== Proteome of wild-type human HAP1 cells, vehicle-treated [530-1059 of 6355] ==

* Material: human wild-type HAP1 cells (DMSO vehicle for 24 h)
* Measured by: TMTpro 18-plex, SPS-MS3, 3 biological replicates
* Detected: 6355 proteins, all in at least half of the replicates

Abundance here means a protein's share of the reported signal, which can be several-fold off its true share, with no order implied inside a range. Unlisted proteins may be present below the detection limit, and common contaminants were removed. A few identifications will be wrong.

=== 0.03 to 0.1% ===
* ACAA2 3-ketoacyl-CoA thiolase, mitochondrial
* ACAT2 Acetyl-CoA acetyltransferase, cytosolic
* ACOT7 Cytosolic acyl coenzyme A thioester hydrolase
* ACTC1/ACTA2/ACTG2/… Actin, alpha cardiac muscle 1
* ACTL6A Actin-like protein 6A
* AFG3L2 Mitochondrial inner membrane m-AAA protease component AFG3L2
* AHSA1 Activator of 90 kDa heat shock protein ATPase homolog 1
* AIMP1 Aminoacyl tRNA synthase complex-interacting multifunctional protein 1
* AIMP2 Aminoacyl tRNA synthase complex-interacting multifunctional protein 2
* AKR1B1 Aldo-keto reductase family 1 member B1
* ALDH7A1 Alpha-aminoadipic semialdehyde dehydrogenase
* ANP32A Acidic leucine-rich nuclear phosphoprotein 32 family member A
* ANP32B Acidic leucine-rich nuclear phosphoprotein 32 family member B
* ANP32E Acidic leucine-rich nuclear phosphoprotein 32 family member E
* AP1B1 AP-1 complex subunit beta-1
* AP1G1 AP-1 complex subunit gamma-1
* AP2B1 AP-2 complex subunit beta
* APEH Acylamino-acid-releasing enzyme
* AQR RNA helicase aquarius
* ARID1A AT-rich interactive domain-containing protein 1A
* ARMT1 Damage-control phosphatase ARMT1
* ASCC3 Activating signal cointegrator 1 complex subunit 3
* ATAD2 ATPase family AAA domain-containing protein 2
* ATP5PO ATP synthase peripheral stalk subunit OSCP, mitochondrial
* ATP6V1A V-type proton ATPase catalytic subunit A
* ATXN2L Ataxin-2-like protein
* BAZ1A Bromodomain adjacent to zinc finger domain protein 1A
* BCAP31 B-cell receptor-associated protein 31
* BIRC6 Dual E2 ubiquitin-conjugating enzyme/E3 ubiquitin-protein ligase BIRC6
* BMS1 Ribosome biogenesis protein BMS1 homolog
* BOP1 Ribosome biogenesis protein BOP1
* BPTF Nucleosome-remodeling factor subunit BPTF
* BUB1B Mitotic checkpoint serine/threonine-protein kinase BUB1 beta
* C1QBP Complement component 1 Q subcomponent-binding protein, mitochondrial
* CACYBP Calcyclin-binding protein
* CALM3/CALM2/CALM1 Calmodulin-3
* CALU Calumenin
* CAST Calpastatin
* CBS Cystathionine beta-synthase
* CBX3 Chromobox protein homolog 3
* CBX5 Chromobox protein homolog 5
* CCAR1 Cell division cycle and apoptosis regulator protein 1
* CCDC86 Coiled-coil domain-containing protein 86
* CDC37 Hsp90 co-chaperone Cdc37
* CDC5L Cell division cycle 5-like protein
* CDK1 Cyclin-dependent kinase 1
* CELF1 CUGBP Elav-like family member 1
* CHERP Calcium homeostasis endoplasmic reticulum protein
* CHORDC1 Cysteine and histidine-rich domain-containing protein 1
* CIAPIN1 Anamorsin
* CLIC1 Chloride intracellular channel protein 1
* CLIC4 Chloride intracellular channel protein 4
* CNN3 Calponin-3
* COPS2 COP9 signalosome complex subunit 2
* COPS4 COP9 signalosome complex subunit 4
* CORO1C Coronin-1C
* CPNE3 Copine-3
* CPSF6 Cleavage and polyadenylation specificity factor subunit 6
* CRMP1 Dihydropyrimidinase-related protein 1
* CSNK2A1/CSNK2A3 Casein kinase II subunit alpha
* CTNND1 Catenin delta-1
* CTPS1 CTP synthase 1
* CTTN Src substrate cortactin
* CUL2 Cullin-2
* CUL4A Cullin-4A
* CUL4B Cullin-4B
* DBN1 Drebrin
* DCTN1 Dynactin subunit 1
* DDOST Dolichyl-diphosphooligosaccharide--protein glycosyltransferase 48 kDa subunit
* DDX27 Probable ATP-dependent RNA helicase DDX27
* DDX42 ATP-dependent RNA helicase DDX42
* DEK Protein DEK
* DHFR Dihydrofolate reductase
* DHX16 Pre-mRNA-splicing factor ATP-dependent RNA helicase DHX16
* DHX36 ATP-dependent DNA/RNA helicase DHX36
* DKC1 H/ACA ribonucleoprotein complex subunit DKC1
* DLD Dihydrolipoyl dehydrogenase, mitochondrial
* DLGAP5 Disks large-associated protein 5
* DLST Dihydrolipoyllysine-residue succinyltransferase component of 2-oxoglutarate dehydrogenase complex, mitochondrial
* DNAAF5 Dynein axonemal assembly factor 5
* DNAJB1 DnaJ homolog subfamily B member 1
* DNM1L Dynamin-1-like protein
* DNM2 Dynamin-2
* DPP3 Dipeptidyl peptidase 3
* DPYSL3 Dihydropyrimidinase-related protein 3
* DRG1 Developmentally-regulated GTP-binding protein 1
* DSTN Destrin
* DYNC1LI1 Cytoplasmic dynein 1 light intermediate chain 1
* ECH1 Delta(3,5)-Delta(2,4)-dienoyl-CoA isomerase, mitochondrial
* ECHS1 Enoyl-CoA hydratase, mitochondrial
* EDC3 Enhancer of mRNA-decapping protein 3
* EDC4 Enhancer of mRNA-decapping protein 4
* EEF1B2 Elongation factor 1-beta
* EIF2S2 Eukaryotic translation initiation factor 2 subunit 2
* EIF3E Eukaryotic translation initiation factor 3 subunit E
* EIF3G Eukaryotic translation initiation factor 3 subunit G
* EIF3I Eukaryotic translation initiation factor 3 subunit I
* EIF3J Eukaryotic translation initiation factor 3 subunit J
* EIF3M Eukaryotic translation initiation factor 3 subunit M
* ELAC2 Zinc phosphodiesterase ELAC protein 2
* EMC1 ER membrane protein complex subunit 1
* EPB41L3 Band 4.1-like protein 3
* ESD S-formylglutathione hydrolase
* ESYT1 Extended synaptotagmin-1
* EWSR1 RNA-binding protein EWS
* FARSA Phenylalanine--tRNA ligase alpha subunit
* FDFT1 Squalene synthase
* FEN1 Flap endonuclease 1
* FERMT2 Fermitin family homolog 2
* FLII Protein flightless-1 homolog
* FLNC Filamin-C
* FTSJ3 pre-rRNA 2'-O-ribose RNA methyltransferase FTSJ3
* FUS RNA-binding protein FUS
* G3BP1 Ras GTPase-activating protein-binding protein 1
* G3BP2 Ras GTPase-activating protein-binding protein 2
* GAPVD1 GTPase-activating protein and VPS9 domain-containing protein 1
* GBF1 Golgi-specific brefeldin A-resistance guanine nucleotide exchange factor 1
* GFM1 Elongation factor G, mitochondrial
* GIGYF2 GRB10-interacting GYF protein 2
* GLG1 Golgi apparatus protein 1
* GLRX3 Glutaredoxin-3
* GPD2 Glycerol-3-phosphate dehydrogenase, mitochondrial
* GTF3C4 General transcription factor 3C polypeptide 4
* H1-10 Histone H1.10
* H1-3 Histone H1.3
* H1-4 Histone H1.4
* H2AC21 Histone H2A type 2-B
* H2BC21/H2BC3/H2BC17/… Histone H2B type 2-E
* HADH Hydroxyacyl-coenzyme A dehydrogenase, mitochondrial
* HDAC2 Histone deacetylase 2
* HECTD1 E3 ubiquitin-protein ligase HECTD1
* HMGN5 High mobility group nucleosome-binding domain-containing protein 5
* HNRNPA3 Heterogeneous nuclear ribonucleoprotein A3
* HP1BP3 Heterochromatin protein 1-binding protein 3
* HSD17B10 3-hydroxyacyl-CoA dehydrogenase type-2
* HSPB1 Heat shock protein beta-1
* IARS2 Isoleucine--tRNA ligase, mitochondrial
* IDE Insulin-degrading enzyme
* IDH3B Isocitrate dehydrogenase [NAD] subunit beta, mitochondrial
* IGF2R Cation-independent mannose-6-phosphate receptor
* IK Protein Red
* IPO9 Importin-9
* IQGAP2 Ras GTPase-activating-like protein IQGAP2
* ITPA Inosine triphosphate pyrophosphatase
* KDM1A Lysine-specific histone demethylase 1A
* KDM3B Lysine-specific demethylase 3B
* KIF1A Kinesin-like protein KIF1A
* KIF23 Kinesin-like protein KIF23
* KIF2C Kinesin-like protein KIF2C
* KNTC1 Kinetochore-associated protein 1
* LETM1 Mitochondrial proton/calcium exchanger protein
* LMAN1 Protein ERGIC-53
* LRBA Lipopolysaccharide-responsive and beige-like anchor protein
* LUC7L3 Luc7-like protein 3
* LYAR Cell growth-regulating nucleolar protein
* MACROH2A1 Core histone macro-H2A.1
* ME2 NAD-dependent malic enzyme, mitochondrial
* MIA3 Transport and Golgi organization protein 1 homolog
* MLH1 DNA mismatch repair protein Mlh1
* MTA2 Metastasis-associated protein MTA2
* MTDH Protein LYRIC
* MYO1B Unconventional myosin-Ib
* NAA50 N-alpha-acetyltransferase 50
* NAMPT Nicotinamide phosphoribosyltransferase
* NAP1L4 Nucleosome assembly protein 1-like 4
* NCAPH Condensin complex subunit 2
* NCBP1 Nuclear cap-binding protein subunit 1
* NES Nestin
* NMD3 60S ribosomal export protein NMD3
* NME1 Nucleoside diphosphate kinase A
* NOC2L Nucleolar complex protein 2 homolog
* NOC3L Nucleolar complex protein 3 homolog
* NOL11 Nucleolar protein 11
* NOP14 Nucleolar protein 14
* NOP2 28S rRNA (cytosine(4447)-C(5))-methyltransferase
* NOP58 Nucleolar protein 58
* NUP107 Nuclear pore complex protein Nup107
* NUP153 Nuclear pore complex protein Nup153
* NUP160 Nuclear pore complex protein Nup160
* NUP188 Nucleoporin NUP188
* NUP50 Nuclear pore complex protein Nup50
* NUP54 Nucleoporin p54
* OGA Protein O-GlcNAcase
* OGDH 2-oxoglutarate dehydrogenase complex component E1
* OSBP Oxysterol-binding protein 1
* PABPC4 Polyadenylate-binding protein 4
* PAK2 Serine/threonine-protein kinase PAK 2
* PBK Lymphokine-activated killer T-cell-originated protein kinase
* PBRM1 Protein polybromo-1
* PCBP1 Poly(rC)-binding protein 1
* PCBP2 Poly(rC)-binding protein 2
* PCM1 Pericentriolar material 1 protein
* PCNP PEST proteolytic signal-containing nuclear protein
* PDIA6 Protein disulfide-isomerase A6
* PEBP1 Phosphatidylethanolamine-binding protein 1
* PES1 Pescadillo homolog
* PFKM ATP-dependent 6-phosphofructokinase, muscle type
* PITPNB Phosphatidylinositol transfer protein beta isoform
* PLAA Phospholipase A-2-activating protein
* PLK1 Serine/threonine-protein kinase PLK1
* PLS3 Plastin-3
* PMPCA Mitochondrial-processing peptidase subunit alpha
* POLDIP3 Polymerase delta-interacting protein 3
* POLR1A DNA-directed RNA polymerase I subunit RPA1
* POLR2B DNA-directed RNA polymerase II subunit RPB2
* POP1 Ribonucleases P/MRP protein subunit POP1
* POR NADPH--cytochrome P450 reductase
* PPAT Amidophosphoribosyltransferase
* PPP5C Serine/threonine-protein phosphatase 5
* PPP6R3 Serine/threonine-protein phosphatase 6 regulatory subunit 3
* PRDX5 Peroxiredoxin-5, mitochondrial
* PREP Prolyl endopeptidase
* PRKCSH Glucosidase 2 subunit beta
* PRMT5 Protein arginine N-methyltransferase 5
* PRP4K Serine/threonine-protein kinase PRP4 homolog
* PRPF19 Pre-mRNA-processing factor 19
* PRRC2A Protein PRRC2A
* PSMA1 Proteasome subunit alpha type-1
* PSMA3 Proteasome subunit alpha type-3
* PSMA5 Proteasome subunit alpha type-5
* PSMA6 Proteasome subunit alpha type-6
* PSMA7 Proteasome subunit alpha type-7
* PSMC4 26S proteasome regulatory subunit 6B
* PSMD12 26S proteasome non-ATPase regulatory subunit 12
* PSMD6 26S proteasome non-ATPase regulatory subunit 6
* PSME3 Proteasome activator complex subunit 3
* PSPC1 Paraspeckle component 1
* PTPN11 Tyrosine-protein phosphatase non-receptor type 11
* PUM3 Pumilio homolog 3
* RAB11B/RAB11A Ras-related protein Rab-11B
* RAD23B UV excision repair protein RAD23 homolog B
* RALY RNA-binding protein Raly
* RBM12 RNA-binding protein 12
* RBM25 RNA-binding protein 25
* RBM26 RNA-binding protein 26
* RBM39 RNA-binding protein 39
* RBMX RNA-binding motif protein, X chromosome
* RDX Radixin
* RECQL ATP-dependent DNA helicase Q1
* RFC4 Replication factor C subunit 4
* RO60 RNA-binding protein RO60
* RPL10 Large ribosomal subunit protein uL16
* RPL12 Large ribosomal subunit protein uL11
* RPL14 Large ribosomal subunit protein eL14
* RPL17 Large ribosomal subunit protein uL22
* RPL18 Large ribosomal subunit protein eL18
* RPL19 Large ribosomal subunit protein eL19
* RPL27 Large ribosomal subunit protein eL27
* RPL27A Large ribosomal subunit protein uL15
* RPL28 Large ribosomal subunit protein eL28
* RPL30 Large ribosomal subunit protein eL30
* RPL31 Large ribosomal subunit protein eL31
* RPL32 Large ribosomal subunit protein eL32
* RPL35 Large ribosomal subunit protein uL29
* RPL35A Large ribosomal subunit protein eL33
* RPL38 Large ribosomal subunit protein eL38
* RPL8 Large ribosomal subunit protein uL2
* RPS17 Small ribosomal subunit protein eS17
* RPS23 Small ribosomal subunit protein uS12
* RPS24 Small ribosomal subunit protein eS24
* RPS5 Small ribosomal subunit protein uS7
* RPS8 Small ribosomal subunit protein eS8
* RRM2 Ribonucleoside-diphosphate reductase subunit M2
* RRP1B Ribosomal RNA processing protein 1 homolog B
* SAMHD1 Deoxynucleoside triphosphate triphosphohydrolase SAMHD1
* SAP18 Histone deacetylase complex subunit SAP18
* SARS1 Serine--tRNA ligase, cytoplasmic
* SART3 Spliceosome associated factor 3, U4/U6 recycling protein
* SCFD1 Sec1 family domain-containing protein 1
* SDHA Succinate dehydrogenase [ubiquinone] flavoprotein subunit, mitochondrial
* SEC63 Translocation protein SEC63 homolog
* SEPTIN2 Septin-2
* SEPTIN7 Septin-7
* SEPTIN9 Septin-9
* SERPINB9 Serpin B9
* SF1 Splicing factor 1
* SKIC3 Superkiller complex protein 3
* SLC25A13 Electrogenic aspartate/glutamate antiporter SLC25A13, mitochondrial
* SMARCC1 SWI/SNF complex subunit SMARCC1
* SMU1 WD40 repeat-containing protein SMU1
* SNRNP70 U1 small nuclear ribonucleoprotein 70 kDa
* SNRPD2 Small nuclear ribonucleoprotein Sm D2
* SPART Spartin
* SRP14 Signal recognition particle 14 kDa protein
* SRP68 Signal recognition particle subunit SRP68
* SRPK1 SRSF protein kinase 1
* SRPRA Signal recognition particle receptor subunit alpha
* SRRM1 Serine/arginine repetitive matrix protein 1
* STAG2 Cohesin subunit SA-2
* STAU1 Double-stranded RNA-binding protein Staufen homolog 1
* SUCLG2 Succinate--CoA ligase [GDP-forming] subunit beta, mitochondrial
* SUGP2 SURP and G-patch domain-containing protein 2
* SUGT1 Protein SGT1 homolog
* SUPT5H Transcription elongation factor SPT5
* SUPT6H Transcription elongation factor SPT6
* TARDBP TAR DNA-binding protein 43
* TCEA1 Transcription elongation factor A protein 1
* TCERG1 Transcription elongation regulator 1
* THOC2 THO complex subunit 2
* THOP1 Thimet oligopeptidase
* TIMM44 Mitochondrial import inner membrane translocase subunit TIM44
* TMPO Lamina-associated polypeptide 2, isoform alpha
* TNPO1 Transportin-1
* TNPO3 Transportin-3
* TP53BP1 TP53-binding protein 1
* TPT1 Translationally-controlled tumor protein
* TRIM25 E3 ubiquitin/ISG15 ligase TRIM25
* TRMT10C tRNA methyltransferase 10 homolog C
* TTLL12 Tubulin--tyrosine ligase-like protein 12
* U2AF2 Splicing factor U2AF 65 kDa subunit
* U2SURP U2 snRNP-associated SURP motif-containing protein
* UBAP2L Ubiquitin-associated protein 2-like
* UBR5 E3 ubiquitin-protein ligase UBR5
* UGGT1 UDP-glucose:glycoprotein glucosyltransferase 1
* UNC45A Protein unc-45 homolog A
* UPF1 Regulator of nonsense transcripts 1
* URB1 Nucleolar pre-ribosomal-associated protein 1
* USO1 General vesicular transport factor p115
* USP5 Ubiquitin carboxyl-terminal hydrolase 5
* UTP14A U3 small nucleolar RNA-associated protein 14 homolog A
* VAPA Vesicle-associated membrane protein-associated protein A
* VAT1 Synaptic vesicle membrane protein VAT-1 homolog
* VBP1 Prefoldin subunit 3
* VPS13C Intermembrane lipid transfer protein VPS13C
* VRK1 Serine/threonine-protein kinase VRK1
* WDR3 WD repeat-containing protein 3
* WDR75 WD repeat-containing protein 75
* XPO7 Exportin-7
* YBX1 Y-box-binding protein 1
* YLPM1 YLP motif-containing protein 1
* YWHAH 14-3-3 protein eta
* ZC3H15 Zinc finger CCCH domain-containing protein 15
* ZC3HAV1 Zinc finger CCCH-type antiviral protein 1
* ZFR Zinc finger RNA-binding protein
* ZNF638 Zinc finger protein 638

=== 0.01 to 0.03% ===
* ACSL1 Long-chain-fatty-acid--CoA ligase 1
* ACTR3 Actin-related protein 3
* ADK Adenosine kinase
* ADNP Activity-dependent neuroprotector homeobox protein
* ADRM1 Proteasomal ubiquitin receptor ADRM1
* ADSS2 Adenylosuccinate synthetase isozyme 2
* AFDN Afadin
* AGK Acylglycerol kinase, mitochondrial
* AKR1A1 Aldo-keto reductase family 1 member A1
* ALDH1B1 Aldehyde dehydrogenase X, mitochondrial
* ALDH3A2 Aldehyde dehydrogenase family 3 member A2
* ALYREF THO complex subunit 4
* AP2A1 AP-2 complex subunit alpha-1
* APEX1 DNA repair nuclease/redox regulator APEX1
* BAG2 BAG family molecular chaperone regulator 2
* BCCIP BRCA2 and CDKN1A-interacting protein
* BLMH Bleomycin hydrolase
* BLVRA Biliverdin reductase A
* BRIX1 Ribosome biogenesis protein BRX1 homolog
* BSG Basigin
* CCDC124 Coiled-coil domain-containing protein 124
* CDC42 Cell division control protein 42 homolog
* CDKN2AIP CDKN2A-interacting protein
* CHAMP1 Chromosome alignment-maintaining phosphoprotein 1
* CHCHD3 MICOS complex subunit MIC19
* CLIP1 CAP-Gly domain-containing linker protein 1
* CPSF1 Cleavage and polyadenylation specificity factor subunit 1
* CPSF2 Cleavage and polyadenylation specificity factor subunit 2
* CPSF7 Cleavage and polyadenylation specificity factor subunit 7
* CSK Tyrosine-protein kinase CSK
* CSNK2A2 Casein kinase II subunit alpha'
* CTCF Transcriptional repressor CTCF
* CTNNB1 Catenin beta-1
* CTSD Cathepsin D
* CYCS Cytochrome c
* DAP3 Small ribosomal subunit protein mS29
* DARS2 Aspartate--tRNA ligase, mitochondrial
* DCTN2 Dynactin subunit 2
* DDX10 Probable ATP-dependent RNA helicase DDX10
* DDX39A ATP-dependent RNA helicase DDX39A
* DDX39B Spliceosome RNA helicase DDX39B
* DDX47 Probable ATP-dependent RNA helicase DDX47
* DPPA4 Developmental pluripotency-associated protein 4
* DSG2 Desmoglein-2
* DST Dystonin
* DYNC1I2 Cytoplasmic dynein 1 intermediate chain 2
* DYNC1LI2 Cytoplasmic dynein 1 light intermediate chain 2
* EBNA1BP2 Probable rRNA-processing protein EBP2
* EIF2B1 Translation initiation factor eIF2B subunit alpha
* EIF3F Eukaryotic translation initiation factor 3 subunit F
* ELP1 Elongator complex protein 1
* EML4 Echinoderm microtubule-associated protein-like 4
* ENO2 Gamma-enolase
* EPB41 Protein 4.1
* ERP29 Endoplasmic reticulum resident protein 29
* FANCD2 Fanconi anemia group D2 protein
* FKBP3 Peptidyl-prolyl cis-trans isomerase FKBP3
* FKBP5 Peptidyl-prolyl cis-trans isomerase FKBP5
* FUBP3 Far upstream element-binding protein 3
* FXR1 RNA-binding protein FXR1
* G6PD Glucose-6-phosphate 1-dehydrogenase
* GALNT2 Polypeptide N-acetylgalactosaminyltransferase 2
* GOLGA3 Golgin subfamily A member 3
* GOLGB1 Golgin subfamily B member 1
* GRPEL1 GrpE protein homolog 1, mitochondrial
* GRSF1 G-rich sequence factor 1
* GSTO1 Glutathione S-transferase omega-1
* HARS1 Histidine--tRNA ligase, cytoplasmic
* HBS1L HBS1-like protein
* HDAC1 Histone deacetylase 1
* HELLS Lymphoid-specific helicase
* HLTF Helicase-like transcription factor
* HMBS Porphobilinogen deaminase
* HSPA14 Heat shock 70 kDa protein 14
* IDH3A Isocitrate dehydrogenase [NAD] subunit alpha, mitochondrial
* IDI1 Isopentenyl-diphosphate Delta-isomerase 1
* JUP Junction plakoglobin
* KHDRBS1 KH domain-containing, RNA-binding, signal transduction-associated protein 1
* KIF20A Kinesin-like protein KIF20A
* KIF22 Kinesin-like protein KIF22
* KLC1 Kinesin light chain 1
* LARS2 Leucine--tRNA ligase, mitochondrial
* LSS Lanosterol synthase
* LTN1 E3 ubiquitin-protein ligase listerin
* MIF Macrophage migration inhibitory factor
* MORC2 ATPase MORC2
* MOV10 Helicase MOV-10
* MRE11 Double-strand break repair protein MRE11
* MRPS22 Small ribosomal subunit protein mS22
* MRTO4 mRNA turnover protein 4 homolog
* MTOR Serine/threonine-protein kinase mTOR
* NAA25 N-alpha-acetyltransferase 25, NatB auxiliary subunit
* NCAPG2 Condensin-2 complex subunit G2
* NDUFA9 NADH dehydrogenase [ubiquinone] 1 alpha subcomplex subunit 9, mitochondrial
* NDUFS1 NADH-ubiquinone oxidoreductase 75 kDa subunit, mitochondrial
* NDUFS2 NADH dehydrogenase [ubiquinone] iron-sulfur protein 2, mitochondrial
* NIT2 Omega-amidase NIT2
* NLN Neurolysin, mitochondrial
* NSF Vesicle-fusing ATPase
* NUDT21 Cleavage and polyadenylation specificity factor subunit 5
* NUP85 Nuclear pore complex protein Nup85
* NUP88 Nuclear pore complex protein Nup88
* OGT UDP-N-acetylglucosamine--peptide N-acetylglucosaminyltransferase 110 kDa subunit
* OXCT1 Succinyl-CoA:3-ketoacid coenzyme A transferase 1, mitochondrial
* PAFAH1B1 Platelet-activating factor acetylhydrolase IB subunit beta
* PCK2 Phosphoenolpyruvate carboxykinase [GTP], mitochondrial
* PDCD5 Programmed cell death protein 5
* PDHA1 Pyruvate dehydrogenase E1 component subunit alpha, somatic form, mitochondrial
* PDHB Pyruvate dehydrogenase E1 component subunit beta, mitochondrial
* PFDN6 Prefoldin subunit 6
* PFKL ATP-dependent 6-phosphofructokinase, liver type
* PHF6 PHD finger protein 6
* PLCG1 1-phosphatidylinositol 4,5-bisphosphate phosphodiesterase gamma-1
* PLIN3 Perilipin-3
* PNP Purine nucleoside phosphorylase
* POLD1 DNA polymerase delta catalytic subunit
* POLE DNA polymerase epsilon catalytic subunit A
* PPME1 Protein phosphatase methylesterase 1
* PPP1R12A Protein phosphatase 1 regulatory subunit 12A
* PRKAR2A cAMP-dependent protein kinase type II-alpha regulatory subunit
* PRPF3 U4/U6 small nuclear ribonucleoprotein Prp3
* PRPF31 U4/U6 small nuclear ribonucleoprotein Prp31
* PSMA2 Proteasome subunit alpha type-2
* PSMD14 26S proteasome non-ATPase regulatory subunit 14
* PSME2 Proteasome activator complex subunit 2
* PSME4 Proteasome activator complex subunit 4
* PTCD3 Small ribosomal subunit protein mS39
* PTGES3 Prostaglandin E synthase 3
* PUS7 Pseudouridylate synthase 7 homolog
* RAB3GAP2 Rab3 GTPase-activating protein non-catalytic subunit
* RACGAP1 Rac GTPase-activating protein 1
* RANBP1 Ran-specific GTPase-activating protein
* RAP1GDS1 Rap1 GTPase-GDP dissociation stimulator 1
* RB1 Retinoblastoma-associated protein
* RCN2 Reticulocalbin-2
* RFC1 Replication factor C subunit 1
* RFC5 Replication factor C subunit 5
* RNF20 E3 ubiquitin-protein ligase BRE1A
* RNF40 E3 ubiquitin-protein ligase BRE1B
* RNH1 Ribonuclease inhibitor
* RNPEP Aminopeptidase B
* RPL34 Large ribosomal subunit protein eL34
* RPS15A Small ribosomal subunit protein uS8
* RPS18 Small ribosomal subunit protein uS13
* RPS20 Small ribosomal subunit protein uS10
* RTF1 RNA polymerase-associated protein RTF1 homolog
* SACS Sacsin
* SAMM50 Sorting and assembly machinery component 50 homolog
* SBDS Ribosome maturation protein SBDS
* SEC23A Protein transport protein Sec23A
* SGTA Small glutamine-rich tetratricopeptide repeat-containing protein alpha
* SH3PXD2B SH3 and PX domain-containing protein 2B
* SLFN11 Schlafen family member 11
* SLTM SAFB-like transcription modulator
* SMS Spermine synthase
* SNRNP40 U5 small nuclear ribonucleoprotein 40 kDa protein
* SNRPB/SNRPN Small nuclear ribonucleoprotein-associated proteins B and B'
* SNRPD3 Small nuclear ribonucleoprotein Sm D3
* SNW1 SNW domain-containing protein 1
* SNX5 Sorting nexin-5
* SNX6 Sorting nexin-6
* SORD Sorbitol dehydrogenase
* SPAG9 C-Jun-amino-terminal kinase-interacting protein 4
* SRM Spermidine synthase
* STAT3 Signal transducer and activator of transcription 3
* STT3A Dolichyl-diphosphooligosaccharide--protein glycosyltransferase subunit STT3A
* SUCLG1 Succinate--CoA ligase [ADP/GDP-forming] subunit alpha, mitochondrial
* TBCE Tubulin-specific chaperone E
* TBL3 Transducin beta-like protein 3
* TFAM Transcription factor A, mitochondrial
* TJP1 Tight junction protein 1
* TJP2 Tight junction protein 2
* TKFC Triokinase/FMN cyclase
* TLN2 Talin-2
* TMED2 Transmembrane emp24 domain-containing protein 2
* TMX1 Thioredoxin-related transmembrane protein 1
* TOMM40 Mitochondrial import receptor subunit TOM40 homolog
* TRIP13 Pachytene checkpoint protein 2 homolog
* TTF2 Transcription termination factor 2
* TXLNA Alpha-taxilin
* UBAP2 Ubiquitin-associated protein 2
* UBE2L3/UBE2L5 Ubiquitin-conjugating enzyme E2 L3
* UBE2N/UBE2NL Ubiquitin-conjugating enzyme E2 N
* UBE3A Ubiquitin-protein ligase E3A
* UHRF1 E3 ubiquitin-protein ligase UHRF1
* UQCRFS1/UQCRFS1P1 Cytochrome b-c1 complex subunit Rieske, mitochondrial
* USP10 Ubiquitin carboxyl-terminal hydrolase 10
* USP39 Ubiquitin carboxyl-terminal hydrolase 39
* UTP4 U3 small nucleolar RNA-associated protein 4 homolog
* VDAC3 Non-selective voltage-gated ion channel VDAC3
* WAPL Wings apart-like protein homolog
* WDR12 Ribosome biogenesis protein WDR12
* WDR36 WD repeat-containing protein 36
* ZNF326 DBIRD complex subunit ZNF326
* ZW10 Centromere/kinetochore protein zw10 homolog